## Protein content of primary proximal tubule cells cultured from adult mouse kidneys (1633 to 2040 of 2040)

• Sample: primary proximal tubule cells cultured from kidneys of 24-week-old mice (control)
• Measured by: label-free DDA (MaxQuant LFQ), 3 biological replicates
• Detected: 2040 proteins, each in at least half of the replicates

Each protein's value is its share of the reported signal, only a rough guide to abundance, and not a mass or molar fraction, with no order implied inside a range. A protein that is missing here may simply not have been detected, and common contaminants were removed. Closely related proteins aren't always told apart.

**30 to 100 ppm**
gene	protein
Actr1a	Alpha-centractin
Adprh	ADP-ribosylhydrolase ARH1
Ahcy	Adenosylhomocysteinase
Ak1	Adenylate kinase isoenzyme 1
Alad	Delta-aminolevulinic acid dehydratase
Aldh1l1	Cytosolic 10-formyltetrahydrofolate dehydrogenase
Aldh3a2	Aldehyde dehydrogenase family 3 member A2
Anks4b	Ankyrin repeat and SAM domain-containing protein 4B
Arfgap2	ADP-ribosylation factor GTPase-activating protein 2
Arhgef5	Rho guanine nucleotide exchange factor 5
Arhgef7	Rho guanine nucleotide exchange factor 7
Arl8b	ADP-ribosylation factor-like protein 8B
Armc6	Armadillo repeat-containing protein 6
As3mt	Arsenite methyltransferase
Asl	Argininosuccinate lyase
Atg5	Autophagy protein 5
Atp6v0a4	V-type proton ATPase 116 kDa subunit a 4
Atp6v1d	V-type proton ATPase subunit D
Atxn7l3b	Ataxin-7-like protein 3B
Bcat1	Branched-chain-amino-acid aminotransferase, cytosolic
Bdh1	D-beta-hydroxybutyrate dehydrogenase, mitochondrial
Bloc1s1	Biogenesis of lysosome-related organelles complex 1 subunit 1
Bloc1s4	Biogenesis of lysosome-related organelles complex 1 subunit 4
Bnip3	BCL2/adenovirus E1B 19 kDa protein-interacting protein 3
Calml4	Calmodulin-like protein 4
Cavin3	Caveolae-associated protein 3
Ccdc22	Coiled-coil domain-containing protein 22
Ccdc9	Coiled-coil domain-containing protein 9
Ccdc90b	Coiled-coil domain-containing protein 90B, mitochondrial
Ccn1	CCN family member 1
Ccs	Copper chaperone for superoxide dismutase
Cdc42ep1	Cdc42 effector protein 1
Cdh13	Cadherin-13
Cetn3	Centrin-3
Cfap418	Cilia- and flagella-associated protein 418
Chlsn	Cholesin
Chmp4c	Charged multivesicular body protein 4c
Chordc1	Cysteine and histidine-rich domain-containing protein 1
Clip1	CAP-Gly domain-containing linker protein 1
Commd10	COMM domain-containing protein 10
Commd2	COMM domain-containing protein 2
Cops7a	COP9 signalosome complex subunit 7a
Cpox	Oxygen-dependent coproporphyrinogen-III oxidase, mitochondrial
Cr1l	Complement component receptor 1-like protein
Creld1	Protein disulfide isomerase Creld1
Csf1	Macrophage colony-stimulating factor 1
Csnk2a1	Casein kinase II subunit alpha
Ctbp1	C-terminal-binding protein 1
Cuedc2	CUE domain-containing protein 2
Ddx21	Nucleolar RNA helicase 2
Dek	Protein DEK
Dnajb1	DnaJ homolog subfamily B member 1
Dnajc2	DnaJ homolog subfamily C member 2
Eif2s1	Eukaryotic translation initiation factor 2 subunit 1
Eif4ebp2	Eukaryotic translation initiation factor 4E-binding protein 2
Eno3	Beta-enolase
Enpep	Glutamyl aminopeptidase
Epcam	Epithelial cell adhesion molecule
Epn1	Epsin-1
Eps15l1	Epidermal growth factor receptor substrate 15-like 1
Erc1	ELKS/Rab6-interacting/CAST family member 1
Etfdh	Electron transfer flavoprotein-ubiquinone oxidoreductase, mitochondrial
Exosc4	Exosome complex component RRP41
Exosc8	Exosome complex component RRP43
Fam114a2	Protein FAM114A2
Fam3c	Protein FAM3C
Farsb	Phenylalanine--tRNA ligase beta subunit
Fis1	Mitochondrial fission 1 protein
Fnbp1l	Formin-binding protein 1-like
Fxr1	RNA-binding protein FXR1
Gemin2	Gem-associated protein 2
Gla	Alpha-galactosidase A
Gmps	GMP synthase [glutamine-hydrolyzing]
Gnas	Guanine nucleotide-binding protein G(s) subunit alpha isoforms XLas
Golga2	Golgin subfamily A member 2
Gsr	Glutathione reductase, mitochondrial
Hccs	Holocytochrome c-type synthase
Hgh1	Protein HGH1 homolog
Hibch	3-hydroxyisobutyryl-CoA hydrolase, mitochondrial
Hnf1b	Hepatocyte nuclear factor 1-beta
Homer3	Homer protein homolog 3
Hook2	Protein Hook homolog 2
Hsd17b4	Peroxisomal multifunctional enzyme type 2
Hspa4l	Heat shock 70 kDa protein 4L
Hspb8	Heat shock protein beta-8
Ikbip	Inhibitor of nuclear factor kappa-B kinase-interacting protein
Immt	MICOS complex subunit Mic60
Ist1	IST1 homolog
Itga1	Integrin alpha-1
Itm2b	Integral membrane protein 2B
Junb	Transcription factor JunB
Jup	Junction plakoglobin
Khdrbs3	KH domain-containing, RNA-binding, signal transduction-associated protein 3
Klc2	Kinesin light chain 2
Kpna6	Importin subunit alpha-7
Lemd2	LEM domain-containing protein 2
Lmcd1	LIM and cysteine-rich domains protein 1
Lsm6	U6 snRNA-associated Sm-like protein LSm6
Lsr	Lipolysis-stimulated lipoprotein receptor
Lyz2/Lyz1	Lysozyme C-2
Map6	Microtubule-associated protein 6
Max	Protein max
Mccc1	Methylcrotonoyl-CoA carboxylase subunit alpha, mitochondrial
Mecp2	Methyl-CpG-binding protein 2
Mia2	Melanoma inhibitory activity protein 2
Mnat1	CDK-activating kinase assembly factor MAT1
Mphosph10	U3 small nucleolar ribonucleoprotein protein MPP10
Mprip	Myosin phosphatase Rho-interacting protein
Mri1	Methylthioribose-1-phosphate isomerase
Mrpl53	Large ribosomal subunit protein mL53
Mrpl55	Large ribosomal subunit protein mL55
Mrps28	Small ribosomal subunit protein bS1m
Mrtfb	Myocardin-related transcription factor B
Mybbp1a	Myb-binding protein 1A
Myof	Myoferlin
Naa50	N-alpha-acetyltransferase 50
Ncam1	Neural cell adhesion molecule 1
Ndufaf4	NADH dehydrogenase [ubiquinone] 1 alpha subcomplex assembly factor 4
Necap1	Adaptin ear-binding coat-associated protein 1
Nectin1	Nectin-1
Nedd4l	E3 ubiquitin-protein ligase NEDD4-like
Nherf2	Na(+)/H(+) exchange regulatory cofactor NHE-RF2
Niban1	Protein Niban 1
Nit1	Deaminated glutathione amidase
Nploc4	Nuclear protein localization protein 4 homolog
Nudcd3	NudC domain-containing protein 3
Os9	Protein OS-9
Pafah1b1	Platelet-activating factor acetylhydrolase IB subunit beta
Pals1	Protein PALS1
Pcbd2	Pterin-4-alpha-carbinolamine dehydratase 2
Pdcd2	Programmed cell death protein 2
Pdlim2	PDZ and LIM domain protein 2
Pdlim4	PDZ and LIM domain protein 4
Phax	Phosphorylated adapter RNA export protein
Plec	Plectin
Ppie	Peptidyl-prolyl cis-trans isomerase E
Ppp1r12c	Protein phosphatase 1 regulatory subunit 12C
Ppp1r9b	Neurabin-2
Ppp5c	Serine/threonine-protein phosphatase 5
Ppp6r3	Serine/threonine-protein phosphatase 6 regulatory subunit 3
Prnp	Major prion protein
Prodh	Proline dehydrogenase 1, mitochondrial
Prpf4	U4/U6 small nuclear ribonucleoprotein Prp4
Psat1	Phosphoserine aminotransferase
Psme3ip1	PSME3-interacting protein
Ptpn12	Tyrosine-protein phosphatase non-receptor type 12
Rabep2	Rab GTPase-binding effector protein 2
Rad23a	UV excision repair protein RAD23 homolog A
Ramac	RNA guanine-N7 methyltransferase activating subunit
Ranbp3	Ran-binding protein 3
Rap2c	Ras-related protein Rap-2c
Rbm10	RNA-binding protein 10
Reps1	RalBP1-associated Eps domain-containing protein 1
Rnf114	E3 ubiquitin-protein ligase RNF114
Rpl26	Large ribosomal subunit protein uL24
Rpl27	Large ribosomal subunit protein eL27
Rpl3	Large ribosomal subunit protein uL3
Rpl38	Large ribosomal subunit protein eL38
Rpl7	Large ribosomal subunit protein uL30
Rpn1	Dolichyl-diphosphooligosaccharide--protein glycosyltransferase subunit 1
Rps27	Small ribosomal subunit protein eS27
Rras2	Ras-related protein R-Ras2
Sdhaf4	Succinate dehydrogenase assembly factor 4, mitochondrial
Sf3a2	Splicing factor 3A subunit 2
Sf3b1	Splicing factor 3B subunit 1
Sirpa	Tyrosine-protein phosphatase non-receptor type substrate 1
Slc25a24	Mitochondrial adenyl nucleotide antiporter SLC25A24
Smarcc1	SWI/SNF complex subunit SMARCC1
Snx15	Sorting nexin-15
Sod3	Extracellular superoxide dismutase [Cu-Zn]
Sp3	Transcription factor Sp3
Spart	Spartin
Srsf10	Serine/arginine-rich splicing factor 10
Stk3	Serine/threonine-protein kinase 3
Sumo1	Small ubiquitin-related modifier 1
Taco1	Translational activator of cytochrome c oxidase 1
Taf10	Transcription initiation factor TFIID subunit 10
Tor1aip2	Torsin-1A-interacting protein 2
Tox4	TOX high mobility group box family member 4
Tradd	Tumor necrosis factor receptor type 1-associated DEATH domain protein
Tsr2	Pre-rRNA-processing protein TSR2 homolog
Tubg2/Tubg1	Tubulin gamma-2 chain
Uba2	SUMO-activating enzyme subunit 2
Ubap1	Ubiquitin-associated protein 1
Ube2z	Ubiquitin-conjugating enzyme E2 Z
Ubl7	Ubiquitin-like protein 7
Ufd1	Ubiquitin recognition factor in ER-associated degradation protein 1
Vps29	Vacuolar protein sorting-associated protein 29
Vps37a	Vacuolar protein sorting-associated protein 37A
Wipf2	WAS/WASL-interacting protein family member 2
Wnk1	Serine/threonine-protein kinase WNK1
Xpnpep1	Xaa-Pro aminopeptidase 1
Zc3h11a	Zinc finger CCCH domain-containing protein 11A
Znf326	DBIRD complex subunit ZNF326
Znrf2	E3 ubiquitin-protein ligase ZNRF2

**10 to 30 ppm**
gene	name
Aatf	Protein AATF
Abraxas2	BRISC complex subunit Abraxas 2
Acad11	Acyl-CoA dehydrogenase family member 11
Acsm3	Acyl-coenzyme A synthetase ACSM3, mitochondrial
Adprs	ADP-ribosylhydrolase ARH3
Adrm1	Proteasomal ubiquitin receptor ADRM1
Adsl	Adenylosuccinate lyase
Aifm1	Apoptosis-inducing factor 1, mitochondrial
Ankrd49	Ankyrin repeat domain-containing protein 49
Ap3s1	AP-3 complex subunit sigma-1
Aplp2	Amyloid beta precursor like protein 2
Arhgap17	Rho GTPase-activating protein 17
Arpc2	Actin-related protein 2/3 complex subunit 2
Atp2a2	Sarcoplasmic/endoplasmic reticulum calcium ATPase 2
Aven	Cell death regulator Aven
Baiap2l1	BAR/IMD domain-containing adapter protein 2-like 1
Bckdha	2-oxoisovalerate dehydrogenase subunit alpha, mitochondrial
Bcl2l1	Bcl-2-like protein 1
Bloc1s2	Biogenesis of lysosome-related organelles complex 1 subunit 2
Bnip1	Vesicle transport protein SEC20
C3	Complement C3
Ca5b	Carbonic anhydrase 5B, mitochondrial
Ccar1	Cell division cycle and apoptosis regulator protein 1
Ccdc25	Coiled-coil domain-containing protein 25
Ccdc86	Coiled-coil domain-containing protein 86
Cct7	T-complex protein 1 subunit eta
Cdk5rap3	CDK5 regulatory subunit-associated protein 3
Cep170b	Centrosomal protein of 170 kDa protein B
Ciao2a	Cytosolic iron-sulfur assembly component 2A
Comtd1	Catechol O-methyltransferase domain-containing protein 1
Cops4	COP9 signalosome complex subunit 4
Cpt2	Carnitine O-palmitoyltransferase 2, mitochondrial
Cryl1	Lambda-crystallin homolog
Csde1	Cold shock domain-containing protein E1
Ctbs	Di-N-acetylchitobiase
Cyp4a12a/Cyp4a14	Cytochrome P450 4A12A
Cyrib	CYFIP-related Rac1 interactor B
Dctn3	Dynactin subunit 3
Dffa	DNA fragmentation factor subunit alpha
Dglucy	D-glutamate cyclase, mitochondrial
Diaph1	Protein diaphanous homolog 1
Dnm1l	Dynamin-1-like protein
Dync1h1	Cytoplasmic dynein 1 heavy chain 1
Ece1	Endothelin-converting enzyme 1
Eif3a	Eukaryotic translation initiation factor 3 subunit A
Eif3b	Eukaryotic translation initiation factor 3 subunit B
Eif3h	Eukaryotic translation initiation factor 3 subunit H
Emc7	Endoplasmic reticulum membrane protein complex subunit 7
Enpp4	Bis(5'-adenosyl)-triphosphatase enpp4
Epn2	Epsin-2
Erbin	Erbin
Erlin2	Erlin-2
F3	Tissue factor
Fahd2a	Oxaloacetate tautomerase Fahd2a, mitochondrial
Fmo1	Flavin-containing monooxygenase 1
Foxk1	Forkhead box protein K1
Gclc	Glutamate--cysteine ligase catalytic subunit
Ggact	Gamma-glutamylaminecyclotransferase
Golga4	Golgin subfamily A member 4
Golga5	Golgin subfamily A member 5
Golim4	Golgi integral membrane protein 4
Golph3	Golgi phosphoprotein 3
Gpd1l	Glycerol-3-phosphate dehydrogenase 1-like protein
Gpkow	G-patch domain and KOW motifs-containing protein
Gprc5c	G-protein coupled receptor family C group 5 member C
Grcc10	Protein C10
Gtf2e2	General transcription factor IIE subunit 2
H6pd	GDH/6PGL endoplasmic bifunctional protein
Hax1	HCLS1-associated protein X-1
Hdgfl2	Hepatoma-derived growth factor-related protein 2
Hemk2	Methyltransferase HEMK2
Hikeshi	Protein Hikeshi
Hmbs	Porphobilinogen deaminase
Ifit3	Interferon-induced protein with tetratricopeptide repeats 3
Inip	SOSS complex subunit C
Itga2	Integrin alpha-2
Kazn	Kazrin
Klc1	Kinesin light chain 1
Lamc2	Laminin subunit gamma-2
Leo1	RNA polymerase-associated protein LEO1
Lias	Lipoyl synthase, mitochondrial
Lsm14a	Protein LSM14 homolog A
Lta4h	Leukotriene A-4 hydrolase
Ltv1	Protein LTV1 homolog
Man2b1	Lysosomal alpha-mannosidase
Manba	Beta-mannosidase
Map7	Ensconsin
Map7d1	MAP7 domain-containing protein 1
Mapk3	Mitogen-activated protein kinase 3
Mbnl2	Muscleblind-like protein 2
Mcm4	DNA replication licensing factor MCM4
Mecr	Enoyl-[acyl-carrier-protein] reductase, mitochondrial
Med30	Mediator of RNA polymerase II transcription subunit 30
Mia3	Transport and Golgi organization protein 1 homolog
Micall2	MICAL-like protein 2
Mlf2	Myeloid leukemia factor 2
Morf4l2	Mortality factor 4-like protein 2
Mpp7	MAGUK p55 subfamily member 7
Mrps34	Small ribosomal subunit protein mS34
Msrb3	Methionine-R-sulfoxide reductase B3, mitochondrial
Mthfd1	C-1-tetrahydrofolate synthase, cytoplasmic
Mtx2	Metaxin-2
Mvp	Major vault protein
Myo1c	Unconventional myosin-Ic
Naga	Alpha-N-acetylgalactosaminidase
Ndufaf5	Arginine-hydroxylase NDUFAF5, mitochondrial
Nfs1	Cysteine desulfurase
Nipsnap2	Protein NipSnap homolog 2
Nmi	N-myc-interactor
Nmt1	Glycylpeptide N-tetradecanoyltransferase 1
Nosip	Nitric oxide synthase-interacting protein
Npepps	Puromycin-sensitive aminopeptidase
Npl	N-acetylneuraminate lyase
Nradd	Death domain-containing membrane protein NRADD
Nsf	Vesicle-fusing ATPase
Ntm	Neurotrimin
Paics	Bifunctional phosphoribosylaminoimidazole carboxylase/phosphoribosylaminoimidazole succinocarboxamide synthetase
Pals2	Protein PALS2
Pbxip1	Pre-B-cell leukemia transcription factor-interacting protein 1
Pdcl	Phosducin-like protein
Pdpn	Podoplanin
Pdxk	Pyridoxal kinase
Pex5	Peroxisomal targeting signal 1 receptor
Plau	Urokinase-type plasminogen activator
Pls1	Plastin-1
Plxdc2	Plexin domain-containing protein 2
Pm20d1	N-fatty-acyl-amino acid synthase/hydrolase PM20D1
Pmpcb	Mitochondrial-processing peptidase subunit beta
Pnkp	Bifunctional polynucleotide phosphatase/kinase
Ppp3ca/Ppp3cb	Protein phosphatase 3 catalytic subunit alpha
Ppp6r1	Serine/threonine-protein phosphatase 6 regulatory subunit 1
Prpf19	Pre-mRNA-processing factor 19
Prpf40a	Pre-mRNA-processing factor 40 homolog A
Prps1/Prps2	Ribose-phosphate pyrophosphokinase 1
Psmd1	26S proteasome non-ATPase regulatory subunit 1
Psmd6	26S proteasome non-ATPase regulatory subunit 6
Pyroxd2	Pyridine nucleotide-disulfide oxidoreductase domain-containing protein 2
Q80X32	UPF0461 protein C5orf24 homolog
Q9D7E4	UPF0449 protein C19orf25 homolog
Rab11fip3	Rab11 family-interacting protein 3
Rab3ip	Rab-3A-interacting protein
Rab5a	Ras-related protein Rab-5A
Rbm12	RNA-binding protein 12
Rbm27	RNA-binding protein 27
Rbm4/Rbm4b	RNA-binding protein 4
Rbm5	RNA-binding protein 5
Rhob	Rho-related GTP-binding protein RhoB
Rilpl1	RILP-like protein 1
Rnaseh2a	Ribonuclease H2 subunit A
Rnaseh2c	Ribonuclease H2 subunit C
Rnf11	RING finger protein 11
Rnf25	E3 ubiquitin-protein ligase RNF25
Rnmt	mRNA cap guanine-N(7) methyltransferase
Rpl18a	Large ribosomal subunit protein eL20
Rpl34	Large ribosomal subunit protein eL34
Rpl8	Large ribosomal subunit protein uL2
Rtf2	Replication termination factor 2
Sarg	Specifically androgen-regulated gene protein
Sco1	Protein SCO1 homolog, mitochondrial
Senp2	Sentrin-specific protease 2
Sfxn1	Sideroflexin-1
Shroom2	Protein Shroom2
Shroom3	Protein Shroom3
Slain2	SLAIN motif-containing protein 2
Slc25a4	ADP/ATP translocase 1
Slk	STE20-like serine/threonine-protein kinase
Snx18	Sorting nexin-18
Snx4	Sorting nexin-4
Sord	Sorbitol dehydrogenase
Sox9/Sox8/Sox10	Transcription factor SOX-9
Spag9	C-Jun-amino-terminal kinase-interacting protein 4
Srprb	Signal recognition particle receptor subunit beta
Strn4	Striatin-4
Synpo	Synaptopodin
Tdrp	Testis development-related protein
Thoc3	THO complex subunit 3
Thoc7	THO complex subunit 7 homolog
Thop1	Thimet oligopeptidase
Thrap3	Thyroid hormone receptor-associated protein 3
Tjap1	Tight junction-associated protein 1
Tmed1	Transmembrane emp24 domain-containing protein 1
Tmx1	Thioredoxin-related transmembrane protein 1
Tnc	Tenascin
Tnfrsf23	Tumor necrosis factor receptor superfamily member 23
Tnpo1	Transportin-1
Tom1l2	TOM1-like protein 2
Tprn	Taperin
Triobp	TRIO and F-actin-binding protein
Tssc4	U5 small nuclear ribonucleoprotein TSSC4
Ttc4	Tetratricopeptide repeat protein 4
Txndc9	Thioredoxin domain-containing protein 9
Uap1	UDP-N-acetylhexosamine pyrophosphorylase
Uck2	Uridine-cytidine kinase 2
Uqcc2	Ubiquinol-cytochrome c reductase complex assembly factor 2
Uri1	Unconventional prefoldin RPB5 interactor
Vwa8	von Willebrand factor A domain-containing protein 8
Washc3	WASH complex subunit 3
Wtap	Pre-mRNA-splicing regulator WTAP
Zc2hc1a	Zinc finger C2HC domain-containing protein 1A
Zc3h4	Zinc finger CCCH domain-containing protein 4
Zmat3	Zinc finger matrin-type protein 3
Znf185	Zinc finger protein 185
Znf330	Zinc finger protein 330
Znf787	Zinc finger protein 787
Zscan21	Zinc finger and SCAN domain-containing protein 21

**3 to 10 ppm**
gene name	protein
Apip	Methylthioribulose-1-phosphate dehydratase
Clybl	Citramalyl-CoA lyase, mitochondrial
Fasn	Fatty acid synthase
Gorasp1	Golgi reassembly-stacking protein 1
Klc3	Kinesin light chain 3
Plcb3	1-phosphatidylinositol 4,5-bisphosphate phosphodiesterase beta-3
Pwp1	Periodic tryptophan protein 1 homolog
Tbcc	Tubulin-specific chaperone C